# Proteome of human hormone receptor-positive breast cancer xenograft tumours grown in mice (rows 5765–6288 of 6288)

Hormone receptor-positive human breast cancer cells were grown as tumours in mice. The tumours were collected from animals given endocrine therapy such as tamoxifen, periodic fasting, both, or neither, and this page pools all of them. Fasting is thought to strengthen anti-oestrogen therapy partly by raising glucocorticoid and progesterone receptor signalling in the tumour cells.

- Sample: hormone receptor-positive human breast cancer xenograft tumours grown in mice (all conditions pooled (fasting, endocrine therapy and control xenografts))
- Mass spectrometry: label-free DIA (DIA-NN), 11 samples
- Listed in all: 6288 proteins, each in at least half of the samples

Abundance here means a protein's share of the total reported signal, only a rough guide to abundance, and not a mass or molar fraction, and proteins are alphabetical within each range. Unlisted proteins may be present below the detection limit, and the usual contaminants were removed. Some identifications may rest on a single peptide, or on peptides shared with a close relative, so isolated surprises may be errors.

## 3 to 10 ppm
gene	protein
ABL1	Tyrosine-protein kinase ABL1
AHDC1	Transcription factor Gibbin
AP4S1	AP-4 complex subunit sigma-1
APTX	Aprataxin
ATG2A	Autophagy-related protein 2 homolog A
ATXN1	Ataxin-1
BICD1	Protein bicaudal D homolog 1
BIN3	Bridging integrator 3
C2CD5	C2 domain-containing protein 5
CACNA2D1	Voltage-dependent calcium channel subunit alpha-2/delta-1
CAPN7	Calpain-7
CBX2	Chromobox protein homolog 2
CCDC71L	Coiled-coil domain-containing protein 71L
CCNT2	Cyclin-T2
CHD6	Chromodomain-helicase-DNA-binding protein 6
CHMP7	Charged multivesicular body protein 7
CHSY1	Chondroitin sulfate synthase 1
CHUK	Inhibitor of nuclear factor kappa-B kinase subunit alpha
CISD3	CDGSH iron-sulfur domain-containing protein 3, mitochondrial
CLASRP	CLK4-associating serine/arginine rich protein
CRYAB	Alpha-crystallin B chain
DHX32	Putative pre-mRNA-splicing factor ATP-dependent RNA helicase DHX32
DMXL2	DmX-like protein 2
DOP1B	Protein DOP1B
DPP8	Dipeptidyl peptidase 8
ENOSF1	Mitochondrial enolase superfamily member 1
EPHX2	Bifunctional epoxide hydrolase 2
ERBB3	Receptor tyrosine-protein kinase erbB-3
ERF	ETS domain-containing transcription factor ERF
ESR1	Estrogen receptor
EZH2	Histone-lysine N-methyltransferase EZH2
FABP3	Fatty acid-binding protein, heart
FKBP14	Peptidyl-prolyl cis-trans isomerase FKBP14
FOXJ3	Forkhead box protein J3
FRA10AC1	Protein FRA10AC1
GALNT1	Polypeptide N-acetylgalactosaminyltransferase 1
GRAMD4	GRAM domain-containing protein 4
GULP1	PTB domain-containing engulfment adapter protein 1
HAUS6	HAUS augmin-like complex subunit 6
HEXIM2	Protein HEXIM2
HSPB2	Heat shock protein beta-2
IGF2BP2	Insulin-like growth factor 2 mRNA-binding protein 2
IL16	Pro-interleukin-16
IPO13	Importin-13
IRF6	Interferon regulatory factor 6
KIN	DNA/RNA-binding protein KIN17
LATS2	Serine/threonine-protein kinase LATS2
LBR	Delta(14)-sterol reductase LBR
LDB3	LIM domain-binding protein 3
LZTS2	Leucine zipper putative tumor suppressor 2
MAOB	Amine oxidase [flavin-containing] B
MASTL	Serine/threonine-protein kinase greatwall
MDN1	Midasin
METTL15	12S rRNA N(4)-cytidine methyltransferase METTL15
MINDY3	Ubiquitin carboxyl-terminal hydrolase MINDY-3
MZB1	Marginal zone B- and B1-cell-specific protein
NF2	Merlin
NFRKB	Nuclear factor related to kappa-B-binding protein
NUDT15	Nucleotide triphosphate diphosphatase NUDT15
OPTN	Optineurin
PARS2	Probable proline--tRNA ligase, mitochondrial
PIK3C2B	Phosphatidylinositol 4-phosphate 3-kinase C2 domain-containing subunit beta
PIP5K1A	Phosphatidylinositol 4-phosphate 5-kinase type-1 alpha
PLEKHG3	Pleckstrin homology domain-containing family G member 3
PMS2	Mismatch repair endonuclease PMS2
POLR1F	DNA-directed RNA polymerase I subunit RPA43
PRIM2	DNA primase large subunit
PRKG1	cGMP-dependent protein kinase 1
PRPF18	Pre-mRNA-splicing factor 18
PTTG1/PTTG2	Securin
Q6ZSR9	Uncharacterized protein FLJ45252
RAB30	Ras-related protein Rab-30
RBBP8NL	RBBP8 N-terminal-like protein
RBSN	Rabenosyn-5
RIN1	Ras and Rab interactor 1
RMI1	RecQ-mediated genome instability protein 1
RUFY2	RUN and FYVE domain-containing protein 2
RUFY3	Protein RUFY3
SASH1	SAM and SH3 domain-containing protein 1
SCN11A	Sodium channel protein type 11 subunit alpha
SCO2	Protein SCO2 homolog, mitochondrial
SDR39U1	Epimerase family protein SDR39U1
SPICE1	Spindle and centriole-associated protein 1
SUPT20H	Transcription factor SPT20 homolog
TADA3	Transcriptional adapter 3
TANK	TRAF family member-associated NF-kappa-B activator
TBC1D10A	TBC1 domain family member 10A
TMED1	Transmembrane emp24 domain-containing protein 1
TMEM41B	Transmembrane protein 41B
TMX4	Thioredoxin-related transmembrane protein 4
TRAF6	TNF receptor-associated factor 6
TRAPPC10	Trafficking protein particle complex subunit 10
TTI1	TELO2-interacting protein 1 homolog
TUBGCP6	Gamma-tubulin complex component 6
TUFT1	Tuftelin
TUT7	Terminal uridylyltransferase 7
TYW1	S-adenosyl-L-methionine-dependent tRNA 4-demethylwyosine synthase TYW1
UQCR10	Cytochrome b-c1 complex subunit 9
URI1	Unconventional prefoldin RPB5 interactor 1
VPS37B	Vacuolar protein sorting-associated protein 37B
WBP4	WW domain-binding protein 4
WWTR1	WW domain-containing transcription regulator protein 1
XYLB	Xylulose kinase
ZBTB4	Zinc finger and BTB domain-containing protein 4
ZC3H3	Zinc finger CCCH domain-containing protein 3
ZEB2	Zinc finger E-box-binding homeobox 2
ZFC3H1	Zinc finger C3H1 domain-containing protein

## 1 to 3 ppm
gene name	protein
ACSM3	Acyl-coenzyme A synthetase ACSM3, mitochondrial
ADARB1	Double-stranded RNA-specific editase 1
AFAP1	Actin filament-associated protein 1
ALDH1A2/ALDH1A1/ALDH2/…	Retinal dehydrogenase 2
AMOTL2	Angiomotin-like protein 2
ANKRD20A4P/ANKRD20A2P/ANKRD20A1/…	Putative ankyrin repeat domain-containing protein 20A4
AP4E1	AP-4 complex subunit epsilon-1
APLP2	Amyloid beta precursor like protein 2
ARHGAP25	Rho GTPase-activating protein 25
ARHGEF28	Rho guanine nucleotide exchange factor 28
ASXL2	Putative Polycomb group protein ASXL2
ATE1	Arginyl-tRNA--protein transferase 1
BAP1	Ubiquitin carboxyl-terminal hydrolase BAP1
BBC3	Bcl-2-binding component 3, isoforms 1/2
BCL9	B-cell CLL/lymphoma 9 protein
C15orf39	Uncharacterized protein C15orf39
C17orf75	Protein Njmu-R1
C6orf120	UPF0669 protein C6orf120
CACNG7	Voltage-dependent calcium channel gamma-7 subunit
CALCOCO2	Calcium-binding and coiled-coil domain-containing protein 2
CAMK1D	Calcium/calmodulin-dependent protein kinase type 1D
CASP2	Caspase-2
CCM2	Cerebral cavernous malformations 2 protein
CCP110	Centriolar coiled-coil protein of 110 kDa
CDC123	Translation initiation factor eIF2 assembly protein
CDK5RAP1	Mitochondrial tRNA methylthiotransferase CDK5RAP1
CDK5RAP2	CDK5 regulatory subunit-associated protein 2
CENPN	Centromere protein N
CENPU	Centromere protein U
CEP192	Centrosomal protein of 192 kDa
CEP43	Centrosomal protein 43
CHAF1A	Chromatin assembly factor 1 subunit A
CHD7	Chromodomain-helicase-DNA-binding protein 7
CHD9	Chromodomain-helicase-DNA-binding protein 9
CLK2	Dual specificity protein kinase CLK2
CMC1	COX assembly mitochondrial protein homolog
CMIP	C-Maf-inducing protein
CNOT7	CCR4-NOT transcription complex subunit 7
COBL	Protein cordon-bleu
CPEB2/CPEB3	Cytoplasmic polyadenylation element-binding protein 2
CREBZF	CREB/ATF bZIP transcription factor
CRTC3	CREB-regulated transcription coactivator 3
CRYBG1	Beta/gamma crystallin domain-containing protein 1
CUEDC2	CUE domain-containing protein 2
CYP20A1	Cytochrome P450 20A1
CYP2A13	Cytochrome P450 2A13
DCANP1	Dendritic cell nuclear protein 1
DCUN1D5	DCN1-like protein 5
DDX28	Probable ATP-dependent RNA helicase DDX28
DGLUCY	D-glutamate cyclase, mitochondrial
DOK1	Docking protein 1
DROSHA	Ribonuclease 3
DUS3L	tRNA-dihydrouridine(47) synthase [NAD(P)(+)]-like
DUSP11	RNA/RNP complex-1-interacting phosphatase
E4F1	Transcription factor E4F1
ECSIT	Evolutionarily conserved signaling intermediate in Toll pathway, mitochondrial
EFNB2	Ephrin-B2
EIF2AK1	Eukaryotic translation initiation factor 2-alpha kinase 1
ENTR1	Endosome-associated-trafficking regulator 1
ETV3	ETS translocation variant 3
EVI5L	EVI5-like protein
EXOG	Nuclease EXOG, mitochondrial
EYS	Protein eyes shut homolog
FAM118A	Protein FAM118A
FAM193B	Protein FAM193B
FAM83G	Protein FAM83G
FAM89B	Leucine repeat adapter protein 25
FBRS	Probable fibrosin-1
FBXO38	F-box only protein 38
FBXO6	F-box only protein 6
FBXO9	F-box only protein 9
FCSK	L-fucose kinase
FER	Tyrosine-protein kinase Fer
FNBP1L	Formin-binding protein 1-like
FPGS	Folylpolyglutamate synthase, mitochondrial
FREM2	FRAS1-related extracellular matrix protein 2
FRMD4A	FERM domain-containing protein 4A
FRS2	Fibroblast growth factor receptor substrate 2
FZD6	Frizzled-6
GATB	Glutamyl-tRNA(Gln) amidotransferase subunit B, mitochondrial
GM2A	Ganglioside GM2 activator
GPBP1	Vasculin
GPN3	GPN-loop GTPase 3
GPRC5A	Retinoic acid-induced protein 3
GRAMD1A	Protein Aster-A
GRB14	Growth factor receptor-bound protein 14
GRHL1	Grainyhead-like protein 1 homolog
GSTCD	Glutathione S-transferase C-terminal domain-containing protein
GTF2H1	General transcription factor IIH subunit 1
GZF1	GDNF-inducible zinc finger protein 1
HAUS1	HAUS augmin-like complex subunit 1
HAUS4	HAUS augmin-like complex subunit 4
HERC6	Probable E3 ubiquitin-protein ligase HERC6
HES1	Transcription factor HES-1
HS2ST1	Heparan sulfate 2-O-sulfotransferase 1
HSP90B2P	Putative endoplasmin-like protein
HSPA13	Heat shock 70 kDa protein 13
HUS1	Checkpoint protein HUS1
HYCC1	Hyccin
IFT46	Intraflagellar transport protein 46 homolog
IFT81	Intraflagellar transport protein 81 homolog
IGHV1-45	Immunoglobulin heavy variable 1-45
INHBA	Inhibin beta A chain
INPP5F	Phosphatidylinositide phosphatase SAC2
INPP5K	Inositol polyphosphate 5-phosphatase K
IQSEC2/IQSEC1	IQ motif and SEC7 domain-containing protein 2
ITFG2	KICSTOR complex protein ITFG2
KANSL2	KAT8 regulatory NSL complex subunit 2
KAT6B	Histone acetyltransferase KAT6B
KBTBD2	Kelch repeat and BTB domain-containing protein 2
KCTD10	BTB/POZ domain-containing adapter for CUL3-mediated RhoA degradation protein 3
KCTD15	BTB/POZ domain-containing protein KCTD15
KCTD5	BTB/POZ domain-containing protein KCTD5
KDM5A	Lysine-specific demethylase 5A
KDM6A	Lysine-specific demethylase 6A
KIAA1191	Putative monooxygenase p33MONOX
KIF18A	Kinesin-like protein KIF18A
KIF20B	Kinesin-like protein KIF20B
KLHDC2	Kelch domain-containing protein 2
KTI12	Protein KTI12 homolog
LAMTOR4	Ragulator complex protein LAMTOR4
LATS1	Serine/threonine-protein kinase LATS1
LDAH	Lipid droplet-associated hydrolase
LGALS7	Galectin-7
LIMD2	LIM domain-containing protein 2
LIN9	Protein lin-9 homolog
LMAN2L	VIP36-like protein
LPGAT1	Acyl-CoA:lysophosphatidylglycerol acyltransferase 1
MAP2K7	Dual specificity mitogen-activated protein kinase kinase 7
MAP3K7	Mitogen-activated protein kinase kinase kinase 7
MBD4	Methyl-CpG-binding domain protein 4
MED31	Mediator of RNA polymerase II transcription subunit 31
MEX3B/MEX3D	RNA-binding protein MEX3B
MGLL	Monoglyceride lipase
MIER1	Mesoderm induction early response protein 1
MINDY1	Ubiquitin carboxyl-terminal hydrolase MINDY-1
MOSPD2	Motile sperm domain-containing protein 2
MOSPD3	Motile sperm domain-containing protein 3
MPC2	Mitochondrial pyruvate carrier 2
MRC1	Macrophage mannose receptor 1
MRM1	rRNA methyltransferase 1, mitochondrial
MSL3	MSL complex subunit 3
MT2A/MT1A/MT1G/…	Metallothionein-2
MTFMT	Methionyl-tRNA formyltransferase, mitochondrial
MTMR6	Phosphatidylinositol-3,5-bisphosphate 3-phosphatase MTMR6
MYT1L	Myelin transcription factor 1-like protein
MZT1	Mitotic-spindle organizing protein 1
NAF1	H/ACA ribonucleoprotein complex non-core subunit NAF1
NAGPA	N-acetylglucosamine-1-phosphodiester alpha-N-acetylglucosaminidase
NAIF1	Nuclear apoptosis-inducing factor 1
NCS1	Neuronal calcium sensor 1
NEB	Nebulin
NEFH	Neurofilament heavy polypeptide
NFAT5	Nuclear factor of activated T-cells 5
NFATC2IP	NFATC2-interacting protein
NGRN	Neugrin
NISCH	Nischarin
NOA1	Nitric oxide-associated protein 1
NPY1R	Neuropeptide Y receptor type 1
NUDT18	8-oxo-dGDP phosphatase NUDT18
OASL	2'-5'-oligoadenylate synthase-like protein
ORC1	Origin recognition complex subunit 1
PARVB	Beta-parvin
PATL1	Protein PAT1 homolog 1
PCBP4	Poly(rC)-binding protein 4
PCMTD2	Protein-L-isoaspartate O-methyltransferase domain-containing protein 2
PCNT	Pericentrin
PCSK1N	ProSAAS
PDCD7	Programmed cell death protein 7
PEG10	Retrotransposon-derived protein PEG10
PHACTR2	Phosphatase and actin regulator 2
PHC1	Polyhomeotic-like protein 1
PHF12	PHD finger protein 12
PHF8	Histone lysine demethylase PHF8
PHKA2	Phosphorylase b kinase regulatory subunit alpha, liver isoform
PI4KA	Phosphatidylinositol 4-kinase alpha
PIKFYVE	1-phosphatidylinositol 3-phosphate 5-kinase
PKIA	cAMP-dependent protein kinase inhibitor alpha
PKMYT1	Membrane-associated tyrosine- and threonine-specific cdc2-inhibitory kinase
PMM1	Phosphomannomutase 1
POLI	DNA polymerase iota
PREPL	Prolyl endopeptidase-like
PRKAB1	5'-AMP-activated protein kinase subunit beta-1
PRKAR1B	cAMP-dependent protein kinase type I-beta regulatory subunit
PRKCE	Protein kinase C epsilon type
PRKCZ	Protein kinase C zeta type
PRMT7	Protein arginine N-methyltransferase 7
PRORSD1P	Putative prolyl-tRNA synthetase associated domain-containing protein 1
PRR12	Proline-rich protein 12
PRR15L	Proline-rich protein 15-like protein
PRRT3	Proline-rich transmembrane protein 3
PRRX1/PRRX2	Paired mesoderm homeobox protein 1
PRX	Periaxin
PSEN2	Presenilin-2
PTP4A2	Protein tyrosine phosphatase type IVA 2
PTPN18	Tyrosine-protein phosphatase non-receptor type 18
PUS7L	Pseudouridylate synthase PUS7L
PWWP2A	PWWP domain-containing protein 2A
R3HDM1	R3H domain-containing protein 1
RAD9A	Cell cycle checkpoint control protein RAD9A
RARB/RARG	Retinoic acid receptor beta
RASSF7	Ras association domain-containing protein 7
RBBP8	DNA endonuclease RBBP8
RBL2	Retinoblastoma-like protein 2
RBM44	RNA-binding protein 44
REPS2	RalBP1-associated Eps domain-containing protein 2
RERG	Ras-related and estrogen-regulated growth inhibitor
REXO2	Oligoribonuclease, mitochondrial
RFTN1	Raftlin
RHBDD2	Rhomboid domain-containing protein 2
RIOK2	Serine/threonine-protein kinase RIO2
RNF169	E3 ubiquitin-protein ligase RNF169
RPGR	X-linked retinitis pigmentosa GTPase regulator
RPL3L	Ribosomal protein uL3-like
RRN3	RNA polymerase I-specific transcription initiation factor RRN3
RSBN1L	Lysine-specific demethylase RSBN1L
RSRC1	Serine/Arginine-related protein 53
RTKN	Rhotekin
RUNDC1	RUN domain-containing protein 1
SCD5	Stearoyl-CoA desaturase 5
SCFD2	Sec1 family domain-containing protein 2
SCIN	Scinderin
SCML2	Sex comb on midleg-like protein 2
SECISBP2	Selenocysteine insertion sequence-binding protein 2
SERINC1	Serine incorporator 1
SERPINB5	Serpin B5
SERPINE2	Glia-derived nexin
SESTD1	SEC14 domain and spectrin repeat-containing protein 1
SETD2	Histone-lysine N-methyltransferase SETD2
SGSM3	Small G protein signaling modulator 3
SH2D3A	SH2 domain-containing protein 3A
SH3BP5	SH3 domain-binding protein 5
SH3RF1	E3 ubiquitin-protein ligase SH3RF1
SHFL	Shiftless antiviral inhibitor of ribosomal frameshifting protein
SKA3	Spindle and kinetochore-associated protein 3
SLC19A1	Reduced folate transporter
SLC25A19	Mitochondrial thiamine pyrophosphate carrier
SLC39A7	Zinc transporter SLC39A7
SLC4A10	Sodium-driven chloride bicarbonate exchanger
SLC9A6	Sodium/hydrogen exchanger 6
SLFN5	Schlafen family member 5
SNAPC4	snRNA-activating protein complex subunit 4
SNAPC5	snRNA-activating protein complex subunit 5
SOWAHC	Ankyrin repeat domain-containing protein SOWAHC
SPANXB1/SPANXA1	Sperm protein associated with the nucleus on the X chromosome B1
SPANXN5	Sperm protein associated with the nucleus on the X chromosome N5
SPRYD7	SPRY domain-containing protein 7
SS18L1	Calcium-responsive transactivator
SSBP2	Single-stranded DNA-binding protein 2
SSBP4	Single-stranded DNA-binding protein 4
SSH1	Protein phosphatase Slingshot homolog 1
ST3GAL1	CMP-N-acetylneuraminate-beta-galactosamide-alpha-2,3-sialyltransferase 1
STN1	CST complex subunit STN1
STXBP4	Syntaxin-binding protein 4
SYT7	Synaptotagmin-7
TBC1D13	TBC1 domain family member 13
TBC1D2	TBC1 domain family member 2A
TBC1D20	TBC1 domain family member 20
TCEA3	Transcription elongation factor A protein 3
TCEAL2	Transcription elongation factor A protein-like 2
TCF12	Transcription factor 12
TCF3	Transcription factor E2-alpha
TFB1M	Dimethyladenosine transferase 1, mitochondrial
TFDP1	Transcription factor Dp-1
TFPT	TCF3 fusion partner
THAP12	52 kDa repressor of the inhibitor of the protein kinase
THNSL2	Threonine synthase-like 2
TLE1/TLE3	Transducin-like enhancer protein 1
TMEM120B	Transmembrane protein 120B
TMEM177	Transmembrane protein 177
TMEM232	Transmembrane protein 232
TMEM63A	Mechanosensitive cation channel TMEM63A
TNRC6C	Trinucleotide repeat-containing gene 6C protein
TOP3A	DNA topoisomerase 3-alpha
TOP3B	DNA topoisomerase 3-beta-1
TRANK1	TPR and ankyrin repeat-containing protein 1
TRIAP1	TP53-regulated inhibitor of apoptosis 1
TRIM5	Tripartite motif-containing protein 5
TRMT10A	tRNA methyltransferase 10 homolog A
TTI2	TELO2-interacting protein 2
TUBGCP4	Gamma-tubulin complex component 4
UNC93B1	Protein unc-93 homolog B1
UPK3BL1/UPK3BL2	Uroplakin-3b-like protein 1
URGCP	Up-regulator of cell proliferation
USP30	Ubiquitin carboxyl-terminal hydrolase 30
VAMP4	Vesicle-associated membrane protein 4
VGF	Neurosecretory protein VGF
VMP1	Vacuole membrane protein 1
WDTC1	WD and tetratricopeptide repeats protein 1
WNK2	Serine/threonine-protein kinase WNK2
XXYLT1	Xyloside xylosyltransferase 1
YBEY	Endoribonuclease YbeY
YEATS4	YEATS domain-containing protein 4
YIF1A	Protein YIF1A
YTHDC2	3'-5' RNA helicase YTHDC2
ZBTB1	Zinc finger and BTB domain-containing protein 1
ZBTB33	Transcriptional regulator Kaiso
ZCRB1	Zinc finger CCHC-type and RNA-binding motif-containing protein 1
ZFAND2B	AN1-type zinc finger protein 2B
ZFAND5	AN1-type zinc finger protein 5
ZFP2	Zinc finger protein ZFP2
ZFP36L2	mRNA decay activator protein ZFP36L2
ZNF106	Zinc finger protein 106
ZNF157	Zinc finger protein 157
ZNF330	Zinc finger protein 330
ZNF335	Zinc finger protein 335
ZNF362/ZNF384	Zinc finger protein 362
ZNF397	Zinc finger protein 397
ZNF48	Zinc finger protein 48
ZNF705A	Zinc finger protein 705A
ZNF770	Zinc finger protein 770
ZNF800	Zinc finger protein 800
ZSWIM8	Zinc finger SWIM domain-containing protein 8

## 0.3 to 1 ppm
gene	name
ACTG1	Actin, cytoplasmic 2
AFF1	AF4/FMR2 family member 1
AGXT2	Alanine--glyoxylate aminotransferase 2, mitochondrial
ANKRD11	Ankyrin repeat domain-containing protein 11
ANKRD39	Ankyrin repeat domain-containing protein 39
ANKS1B/ANKS1A	Ankyrin repeat and sterile alpha motif domain-containing protein 1B
APC	Adenomatous polyposis coli protein
ARL6	ADP-ribosylation factor-like protein 6
ATN1	Atrophin-1
BTBD2	BTB/POZ domain-containing protein 2
CAPN15	Calpain-15
CD276	CD276 antigen
CD34	Hematopoietic progenitor cell antigen CD34
CDC45	Cell division control protein 45 homolog
CDT1	DNA replication factor Cdt1
CKMT2	Creatine kinase S-type, mitochondrial
CSNK1G3	Casein kinase I isoform gamma-3
DCP2	m7GpppN-mRNA hydrolase
DGCR6L	Protein DGCR6L
ELOF1	Transcription elongation factor 1 homolog
ENPP1	Ectonucleotide pyrophosphatase/phosphodiesterase family member 1
ENPP4	Bis(5'-adenosyl)-triphosphatase ENPP4
FIBIN	Fin bud initiation factor homolog
GDPD1	Lysophospholipase D GDPD1
GET1	Guided entry of tail-anchored proteins factor 1
GNB4	Guanine nucleotide-binding protein subunit beta-4
GON4L	GON-4-like protein
HAL	Histidine ammonia-lyase
HAUS7	HAUS augmin-like complex subunit 7
HEATR3	HEAT repeat-containing protein 3
HSD17B7	3-keto-steroid reductase/17-beta-hydroxysteroid dehydrogenase 7
HTRA3	Serine protease HTRA3
ICAM1	Intercellular adhesion molecule 1
IFT140	Intraflagellar transport protein 140 homolog
IFT88	Intraflagellar transport protein 88 homolog
IGFBP7	Insulin-like growth factor-binding protein 7
ITGB3BP	Centromere protein R
KCTD21	BTB/POZ domain-containing protein KCTD21
KDM4C	Lysine-specific demethylase 4C
KIAA0930	Uncharacterized protein KIAA0930
LCOR	Ligand-dependent corepressor
MAP1LC3A	Microtubule-associated protein 1 light chain 3 alpha
MATK	Megakaryocyte-associated tyrosine-protein kinase
MMADHC	Cobalamin trafficking protein CblD
MNS1	Meiosis-specific nuclear structural protein 1
OSBPL1A	Oxysterol-binding protein-related protein 1
OXER1	Oxoeicosanoid receptor 1
PAN2	PAN2-PAN3 deadenylation complex catalytic subunit PAN2
PDLIM3	PDZ and LIM domain protein 3
PLCD1	1-phosphatidylinositol 4,5-bisphosphate phosphodiesterase delta-1
POLR3F	DNA-directed RNA polymerase III subunit RPC6
POMGNT1	Protein O-linked-mannose beta-1,2-N-acetylglucosaminyltransferase 1
POP5	Ribonuclease P/MRP protein subunit POP5
PPOX	Protoporphyrinogen oxidase
PRR14	Proline-rich protein 14
PTH	Parathyroid hormone
RAPGEF1	Rap guanine nucleotide exchange factor 1
RBM6	RNA-binding protein 6
RCHY1	RING finger and CHY zinc finger domain-containing protein 1
RFXAP	Regulatory factor X-associated protein
RNF34	E3 ubiquitin-protein ligase RNF34
RPAIN	RPA-interacting protein
SAGE1	Sarcoma antigen 1
SALL2	Sal-like protein 2
SEPTIN1	Septin-1
SLC47A2	Multidrug and toxin extrusion protein 2
SLC9A8	Sodium/hydrogen exchanger 8
SMAD4	Mothers against decapentaplegic homolog 4
SNAPC1	snRNA-activating protein complex subunit 1
SNCG/SNCB	Gamma-synuclein
SOS1	Son of sevenless homolog 1
SUCO	SUN domain-containing ossification factor
TRAPPC6A	Trafficking protein particle complex subunit 6A
TRIM38	E3 ubiquitin-protein ligase TRIM38
TSR3	18S rRNA aminocarboxypropyltransferase
UBE2G1	Ubiquitin-conjugating enzyme E2 G1
VEZT	Vezatin
VPS8	Vacuolar protein sorting-associated protein 8 homolog
YAF2	YY1-associated factor 2
ZMIZ2	Zinc finger MIZ domain-containing protein 2
ZNF224/ZNF221	Zinc finger protein 224
ZNF404/ZNF420	Zinc finger protein 404
ZNF618	Zinc finger protein 618
ZNF773	Zinc finger protein 773
ZNF808	Zinc finger protein 808

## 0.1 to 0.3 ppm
symbol	protein
AP5Z1	AP-5 complex subunit zeta-1
AR	Androgen receptor
ESCO2	N-acetyltransferase ESCO2
FBXO34	F-box only protein 34
JARID2	Protein Jumonji
OR56A1	Olfactory receptor 56A1
RAB34	Ras-related protein Rab-34
RGPD1/RGPD2	RANBP2-like and GRIP domain-containing protein 1
RIOK1	Serine/threonine-protein kinase RIO1
SKOR1	SKI family transcriptional corepressor 1
STARD5	StAR-related lipid transfer protein 5
WWC3	Protein WWC3
ZNF146	Zinc finger protein OZF
ZNF780B	Zinc finger protein 780B

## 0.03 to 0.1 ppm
symbol	protein
CNNM2	Metal transporter CNNM2
ING5	Inhibitor of growth protein 5
PFKFB2	6-phosphofructo-2-kinase/fructose-2,6-bisphosphatase 2
SHISA2	Protein shisa-2 homolog
SNAP25	Synaptosomal-associated protein 25